## THAPSDRAFT_bd938 (Solute-binding protein family 5 domain-containing protein) in Thalassiosira pseudonana

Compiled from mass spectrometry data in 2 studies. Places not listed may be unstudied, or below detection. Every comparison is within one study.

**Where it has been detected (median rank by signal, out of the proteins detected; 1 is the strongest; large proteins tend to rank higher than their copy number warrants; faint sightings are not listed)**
- cultured cells | no. 430 of 4200 (2 studies, 12 to 850)

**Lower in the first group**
- high pCO2 low pH vs low pCO2 low pH — Thalassiosira pseudonana CCMP1335 cell cultures grown in pH-stat — 40-fold (n=4)
- high pCO2 low pH vs low pCO2 high pH — Thalassiosira pseudonana CCMP1335 cell cultures grown in pH-stat — 21-fold (n=4)